Homoserine dehydrogenase (hom) in Mycobacterium tuberculosis

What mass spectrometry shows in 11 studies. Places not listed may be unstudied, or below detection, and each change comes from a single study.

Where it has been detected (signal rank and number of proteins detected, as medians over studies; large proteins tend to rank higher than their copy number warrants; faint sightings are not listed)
• cultured cells | no. 340 of 2000 (10 studies, middle half 280 to 380)

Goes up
• Mycobacterium tuberculosis H37Rv cultures in Sauton's medium | zinc-limited vs zinc-replete medium | 2.8× (n=3)
• Mycobacterium tuberculosis H37Ra cells grown in 7H9 medium with OADC | corramycin (0.125x MIC, 5 d) vs DMSO | 1.8× (n=4)